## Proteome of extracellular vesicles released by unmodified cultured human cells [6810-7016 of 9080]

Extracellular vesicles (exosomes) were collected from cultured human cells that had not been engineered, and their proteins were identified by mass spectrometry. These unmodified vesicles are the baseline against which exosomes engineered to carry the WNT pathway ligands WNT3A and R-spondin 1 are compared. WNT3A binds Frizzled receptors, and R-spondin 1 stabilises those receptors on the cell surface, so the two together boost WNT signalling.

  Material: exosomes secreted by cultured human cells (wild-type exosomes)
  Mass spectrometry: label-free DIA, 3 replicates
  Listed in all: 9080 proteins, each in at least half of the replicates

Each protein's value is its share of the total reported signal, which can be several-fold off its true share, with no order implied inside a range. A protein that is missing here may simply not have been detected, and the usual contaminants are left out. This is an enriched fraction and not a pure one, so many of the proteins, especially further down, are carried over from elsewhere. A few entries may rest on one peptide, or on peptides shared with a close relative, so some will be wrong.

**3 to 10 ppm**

| gene | protein name | usual location |
| --- | --- | --- |
| ABCA2 | ATP-binding cassette sub-family A member 2 | endosome membrane and lysosome |
| ACADVL | Very long-chain specific acyl-CoA dehydrogenase, mitochondrial | mitochondrion |
| ACOT8 | Acyl-coenzyme A thioesterase 8 | peroxisome |
| ACTG1 | Actin, cytoplasmic 2 | cytoplasm and cytoskeleton |
| ADAT1 | tRNA-specific adenosine deaminase 1 |  |
| ADPRM | Manganese-dependent ADP-ribose/CDP-alcohol diphosphatase |  |
| AKAP5 | A-kinase anchor protein 5 | postsynaptic recycling endosome membrane and cell projection |
| ARF1 | ADP-ribosylation factor 1 | Golgi and synapse |
| ARHGAP28 | Rho GTPase-activating protein 28 |  |
| ARSJ | Arylsulfatase J | secreted |
| ASIC1 | Acid-sensing ion channel 1 | cell membrane and postsynaptic cell membrane |
| B4GALT5 | Beta-1,4-galactosyltransferase 5 | Golgi |
| B9D1 | B9 domain-containing protein 1 | cytoplasm and cytoskeleton |
| BAG1 | BAG family molecular chaperone regulator 1 | nucleus and cytoplasm |
| BAG4 | BAG family molecular chaperone regulator 4 | cytoplasm |
| BCAP29 | B-cell receptor-associated protein 29 | endoplasmic reticulum |
| BID | BH3-interacting domain death agonist | cytoplasm and mitochondrion |
| BNIP2 | BCL2/adenovirus E1B 19 kDa protein-interacting protein 2 | cytoplasm and perinuclear region |
| BRSK2 | Serine/threonine-protein kinase BRSK2 | cytoplasm and cytoskeleton |
| BTN2A2 | Butyrophilin subfamily 2 member A2 | membrane |
| C8orf82 | UPF0598 protein C8orf82 |  |
| CARMIL2 | Capping protein, Arp2/3 and myosin-I linker protein 2 | cytoplasm and cytoskeleton |
| CAV1 | Caveolin-1 | Golgi and cell membrane |
| CBX8 | Chromobox protein homolog 8 | nucleus |
| CCDC112 | Coiled-coil domain-containing protein 112 | cytoplasm and cytoskeleton |
| CCDC8 | Coiled-coil domain-containing protein 8 | cytoplasm and cytoskeleton |
| CCDC80 | Coiled-coil domain-containing protein 80 | secreted and extracellular space |
| CCNE1 | G1/S-specific cyclin-E1 | nucleus |
| CCNT1 | Cyclin-T1 | nucleus |
| CDT1 | DNA replication factor Cdt1 | nucleus and chromosome |
| CEP20 | Centrosomal protein 20 | cytoplasm and cytoskeleton |
| CEP89 | Centrosomal protein of 89 kDa | cytoplasm and cytosol |
| CISD1 | CDGSH iron-sulfur domain-containing protein 1 | mitochondrion |
| CLMN | Calmin | membrane |
| CRHR1/CRHR2 | Corticotropin-releasing factor receptor 1 | cell membrane and endosome |
| CSTPP1 | Centriolar satellite-associated tubulin polyglutamylase complex regulator 1 | cytoplasm and cytoskeleton |
| CTSZ | Cathepsin Z | lysosome |
| CYB5R1 | NADH-cytochrome b5 reductase 1 | membrane |
| DAPK1 | Death-associated protein kinase 1 | cytoplasm and cytoskeleton |
| DBT | Lipoamide acyltransferase component of branched-chain alpha-keto acid dehydrogenase complex, mitochondrial | mitochondrion |
| DCLK1 | Serine/threonine-protein kinase DCLK1 |  |
| DGKQ | Diacylglycerol kinase theta | cytoplasm and cytosol |
| DNAJC17 | DnaJ homolog subfamily C member 17 | cytoplasm and nucleus |
| DNAJC19 | Mitochondrial import inner membrane translocase subunit TIM14 | mitochondrion |
| DNAJC5 | DnaJ homolog subfamily C member 5 | cytoplasm and cytosol |
| DNASE1L1 | Deoxyribonuclease-1-like 1 | endoplasmic reticulum |
| DUSP11 | RNA/RNP complex-1-interacting phosphatase | nucleus |
| ELK1 | ETS domain-containing protein Elk-1 | nucleus |
| EOLA1/EOLA2 | Protein EOLA1 |  |
| FAM53C | Protein FAM53C |  |
| FBLN5 | Fibulin-5 | secreted and extracellular space |
| FBXO28 | F-box only protein 28 | chromosome and centromere |
| FBXO5 | F-box only protein 5 | nucleus and cytoplasm |
| FGD6 | FYVE, RhoGEF and PH domain-containing protein 6 | cytoplasm and cytoskeleton |
| FGFR1 | Fibroblast growth factor receptor 1 | cell membrane and nucleus |
| FIZ1 | Flt3-interacting zinc finger protein 1 | cytoplasm and nucleus |
| FLT4 | Vascular endothelial growth factor receptor 3 | cell membrane and cytoplasm |
| FOXC1 | Forkhead box protein C1 | nucleus |
| FOXO3 | Forkhead box protein O3 | cytoplasm and cytosol |
| FUNDC2 | FUN14 domain-containing protein 2 | mitochondrion and nucleus |
| G6PC3 | Glucose-6-phosphatase 3 | endoplasmic reticulum |
| GABARAP | Gamma-aminobutyric acid receptor-associated protein | cytoplasmic vesicle and autophagosome membrane |
| GALNT5 | Polypeptide N-acetylgalactosaminyltransferase 5 | Golgi |
| GCH1 | GTP cyclohydrolase 1 | cytoplasm and nucleus |
| GCNT1 | Beta-1,3-galactosyl-O-glycosyl-glycoprotein beta-1,6-N-acetylglucosaminyltransferase | Golgi |
| GDF7 | Growth/differentiation factor 7 | secreted |
| GGA3 | ADP-ribosylation factor-binding protein GGA3 | Golgi and endosome membrane |
| HAPLN1 | Hyaluronan and proteoglycan link protein 1 | secreted and extracellular space |
| HID1 | Protein HID1 | cytoplasm and Golgi |
| HLA-E | HLA class I histocompatibility antigen, alpha chain E | cell membrane and Golgi |
| HMGN5 | High mobility group nucleosome-binding domain-containing protein 5 | nucleus |
| HPS1 | BLOC-3 complex member HPS1 |  |
| IBA57 | Iron-sulfur cluster assembly factor IBA57, mitochondrial | mitochondrion |
| ING2 | Inhibitor of growth protein 2 | nucleus |
| ISM1 | Isthmin-1 | secreted |
| JAK2 | Tyrosine-protein kinase JAK2 | endomembrane system and cytoplasm |
| JCHAIN | Immunoglobulin J chain | secreted |
| JMJD1C | Probable JmjC domain-containing histone demethylation protein 2C | nucleus |
| JPH1 | Junctophilin-1 | cell membrane and endoplasmic reticulum |
| KANSL1 | KAT8 regulatory NSL complex subunit 1 | nucleus and chromosome |
| KBTBD2 | Kelch repeat and BTB domain-containing protein 2 |  |
| KCNJ18/KCNJ12 | Inward rectifier potassium channel 18 | cell membrane and endoplasmic reticulum |
| KCTD13 | BTB/POZ domain-containing adapter for CUL3-mediated RhoA degradation protein 1 | nucleus |
| KIAA1217 | Sickle tail protein homolog | cytoplasm and cytoskeleton |
| KIAA2013 | Uncharacterized protein KIAA2013 | membrane |
| KIF22 | Kinesin-like protein KIF22 | nucleus and cytoplasm |
| KIN | DNA/RNA-binding protein KIN17 | nucleus and cytoplasm |
| KLHL15 | Kelch-like protein 15 | nucleus |
| KLHL21 | Kelch-like protein 21 | cytoplasm and cytoskeleton |
| KLHL29 | Kelch-like protein 29 |  |
| KNSTRN | Small kinetochore-associated protein | nucleus and chromosome |
| LAPTM4A | Lysosomal-associated transmembrane protein 4A | endomembrane system |
| LIFR | Leukemia inhibitory factor receptor | cell membrane and secreted |
| LIX1L | LIX1-like protein |  |
| LMBRD1 | Lysosomal cobalamin transport escort protein LMBD1 | endoplasmic reticulum and lysosome |
| LMBRD2 | G-protein coupled receptor-associated protein LMBRD2 | cell membrane |
| LONP2 | Lon protease homolog 2, peroxisomal | peroxisome |
| LONRF2 | LON peptidase N-terminal domain and RING finger protein 2 |  |
| LOXL3 | Lysyl oxidase homolog 3 | secreted and extracellular space |
| LPP | Lipoma-preferred partner | nucleus and cytoplasm |
| LRP10 | Low-density lipoprotein receptor-related protein 10 | membrane and coated pit |
| LSM5 | U6 snRNA-associated Sm-like protein LSm5 | nucleus |
| MAN2B2 | Epididymis-specific alpha-mannosidase | secreted |
| MCOLN1 | Mucolipin-1 | late endosome membrane and lysosome |
| MGAT5B | Alpha-1,6-mannosylglycoprotein 6-beta-N-acetylglucosaminyltransferase B | Golgi |
| MIB2 | E3 ubiquitin-protein ligase MIB2 | cytoplasm and endosome |
| MICALL2 | MICAL-like protein 2 | cell membrane and cell junction |
| MICOS13 | MICOS complex subunit MIC13 | mitochondrion |
| MICU1 | Calcium uptake protein 1, mitochondrial | mitochondrion |
| MIER3 | Mesoderm induction early response protein 3 | nucleus |
| MLX | Max-like protein X | cytoplasm and nucleus |
| MOB3C | MOB kinase activator 3C |  |
| MOSPD2 | Motile sperm domain-containing protein 2 | endoplasmic reticulum |
| MPDU1 | Mannose-P-dolichol utilization defect 1 protein | membrane |
| MPHOSPH6 | M-phase phosphoprotein 6 | nucleus and nucleolus |
| MRNIP | MRN complex-interacting protein | nucleus and nucleoplasm |
| MRPL12 | Large ribosomal subunit protein bL12m | mitochondrion |
| MRPS9 | Small ribosomal subunit protein uS9m | mitochondrion |
| NAA80 | N-alpha-acetyltransferase 80 | cytoplasm and cytosol |
| NBL1 | Neuroblastoma suppressor of tumorigenicity 1 | secreted |
| NCOA1 | Nuclear receptor coactivator 1 | nucleus |
| NDUFAF7 | Protein arginine methyltransferase NDUFAF7, mitochondrial | mitochondrion |
| NDUFS2 | NADH dehydrogenase [ubiquinone] iron-sulfur protein 2, mitochondrial | mitochondrion |
| NUBP1 | Cytosolic Fe-S cluster assembly factor NUBP1 | cytoplasm and nucleus |
| PDZRN3 | E3 ubiquitin-protein ligase PDZRN3 | synapse and cytoplasm |
| PIK3CG | Phosphatidylinositol 4,5-bisphosphate 3-kinase catalytic subunit gamma isoform | cytoplasm and cell membrane |
| PIM3 | Serine/threonine-protein kinase pim-3 | cytoplasm |
| PLEKHM1 | Pleckstrin homology domain-containing family M member 1 | autolysosome membrane and endosome membrane |
| PLIN2 | Perilipin-2 | membrane and lipid droplet |
| POLDIP2 | Polymerase delta-interacting protein 2 | mitochondrion and nucleus |
| POLE4 | DNA polymerase epsilon subunit 4 | nucleus |
| POLR2F | DNA-directed RNA polymerases I, II, and III subunit RPABC2 | nucleus and nucleolus |
| PPCDC | Phosphopantothenoylcysteine decarboxylase |  |
| PPP1R35 | Protein phosphatase 1 regulatory subunit 35 | cytoplasm and cytoskeleton |
| PRICKLE1 | Prickle-like protein 1 | nucleus and cytoplasm |
| PRICKLE3 | Prickle planar cell polarity protein 3 | cytoplasm and cell membrane |
| PRR36 | Proline-rich protein 36 |  |
| PTGDR2 | Prostaglandin D2 receptor 2 | cell membrane |
| PTPRM | Receptor-type tyrosine-protein phosphatase mu | cell membrane |
| R3HDM4 | R3H domain-containing protein 4 | nucleus |
| RAB20 | Ras-related protein Rab-20 | Golgi and cytoplasmic vesicle |
| RAD23A | UV excision repair protein RAD23 homolog A | nucleus |
| RASSF1 | Ras association domain-containing protein 1 | cytoplasm and cytoskeleton |
| RBKS | Ribokinase | cytoplasm and nucleus |
| RBM27 | RNA-binding protein 27 | cytoplasm and nucleus |
| RBM47 | RNA-binding protein 47 | nucleus and cytoplasm |
| RFX2 | DNA-binding protein RFX2 | nucleus and cytoplasm |
| RFX7 | DNA-binding protein RFX7 | nucleus |
| RGL2 | Ral guanine nucleotide dissociation stimulator-like 2 |  |
| RNF187 | E3 ubiquitin-protein ligase RNF187 | cytoplasm and nucleus |
| S1PR3 | Sphingosine 1-phosphate receptor 3 | cell membrane |
| SAP30BP | SAP30-binding protein | nucleus |
| SAV1 | Protein salvador homolog 1 | nucleus and cytoplasm |
| SCAF1 | Splicing factor, arginine/serine-rich 19 | nucleus |
| SCLT1 | Sodium channel and clathrin linker 1 | cytoplasm and cytoskeleton |
| SEC11A | Signal peptidase complex catalytic subunit SEC11A | endoplasmic reticulum |
| SGTB | Small glutamine-rich tetratricopeptide repeat-containing protein beta |  |
| SHARPIN | Sharpin | cytoplasm and cytosol |
| SLBP | Histone RNA hairpin-binding protein | cytoplasm and nucleus |
| SLC22A23 | Solute carrier family 22 member 23 | membrane |
| SLC26A6 | Solute carrier family 26 member 6 | cell membrane and apical cell membrane |
| SNCA | Alpha-synuclein | cytoplasm and membrane |
| SOCS6 | Suppressor of cytokine signaling 6 |  |
| SPATS2L | SPATS2-like protein | cytoplasm and nucleus |
| SPTB | Spectrin beta chain, erythrocytic | cytoplasm and cytoskeleton |
| SRXN1 | Sulfiredoxin-1 | cytoplasm |
| SSPOP | SCO-spondin | secreted and extracellular space |
| STARD13 | StAR-related lipid transfer protein 13 | cytoplasm and membrane |
| SV2A | Synaptic vesicle glycoprotein 2A | presynapse and cytoplasmic vesicle |
| TACC2 | Transforming acidic coiled-coil-containing protein 2 | cytoplasm and nucleus |
| TADA3 | Transcriptional adapter 3 | nucleus |
| TAF13 | Transcription initiation factor TFIID subunit 13 | nucleus |
| TAF1B | TATA box-binding protein-associated factor RNA polymerase I subunit B | nucleus and nucleolus |
| TENT4A | Terminal nucleotidyltransferase 4A | cytoplasm and nucleus |
| TEP1 | Telomerase protein component 1 | nucleus and chromosome |
| TFG | Protein TFG | endoplasmic reticulum |
| TIMM8B | Mitochondrial import inner membrane translocase subunit Tim8 B | mitochondrion |
| TM2D1 | TM2 domain-containing protein 1 | membrane |
| TMED8 | Protein TMED8 |  |
| TMEM168 | Transmembrane protein 168 | nucleus |
| TMEM237 | Transmembrane protein 237 | membrane and cell projection |
| TMEM51 | Transmembrane protein 51 | membrane |
| TMEM59L | Transmembrane protein 59-like | Golgi |
| TMX4 | Thioredoxin-related transmembrane protein 4 | nucleus and endoplasmic reticulum |
| TRMT44 | Probable tRNA (uracil-O(2)-)-methyltransferase | cytoplasm |
| TTC19 | Tetratricopeptide repeat protein 19, mitochondrial | mitochondrion |
| TUBD1 | Tubulin delta chain | nucleus and cytoplasm |
| TYSND1 | Peroxisomal leader peptide-processing protease | peroxisome |
| UBAC2 | Ubiquitin-associated domain-containing protein 2 | endoplasmic reticulum |
| UBE3D | E3 ubiquitin-protein ligase E3D | cytoplasm |
| UQCRC2 | Cytochrome b-c1 complex subunit 2, mitochondrial | mitochondrion |
| UQCRQ | Cytochrome b-c1 complex subunit 8 | mitochondrion |
| USP35 | Ubiquitin carboxyl-terminal hydrolase 35 | cytoplasm and mitochondrion |
| VEZF1 | Vascular endothelial zinc finger 1 | nucleus |
| WBP11 | WW domain-binding protein 11 | nucleus and cytoplasm |
| WHR1 | Winged helix repair factor 1 | nucleus and cytoplasm |
| WNT11 | Protein Wnt-11 | secreted and extracellular space |
| WNT6 | Protein Wnt-6 | secreted and extracellular space |
| ZC4H2 | Zinc finger C4H2 domain-containing protein | cytoplasm and nucleus |
| ZEB1 | Zinc finger E-box-binding homeobox 1 | nucleus |
| ZNF227 | Zinc finger protein 227 | nucleus |
| ZNF281 | Zinc finger protein 281 | nucleus |
| ZNF408 | Zinc finger protein 408 | nucleus |
| ZNF584 | Zinc finger protein 584 | nucleus |
| ZNF618 | Zinc finger protein 618 | nucleus and chromosome |
| ZNF654 | Zinc finger protein 654 | nucleus |
| ZNF747 | Zinc finger protein 747 |  |